pdxH, Pyridoxine/pyridoxamine 5'-phosphate oxidase, Bordetella pertussis

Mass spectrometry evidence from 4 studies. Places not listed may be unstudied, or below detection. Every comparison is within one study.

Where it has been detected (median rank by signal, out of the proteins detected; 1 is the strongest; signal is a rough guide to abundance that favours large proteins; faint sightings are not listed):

cultured cells [rank 480 of 1500 (4 studies, 370 to 550)]

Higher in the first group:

Bordetella pertussis Tohama I cultured in Steiner-Scholte medium | iron-depleted vs iron-replete medium, wild type | 1.5× (n=4)

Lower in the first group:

Bordetella pertussis Tohama I cultured in Steiner-Scholte medium | hfq deletion vs wild type, both in iron-depleted medium | 1.6× (n=4)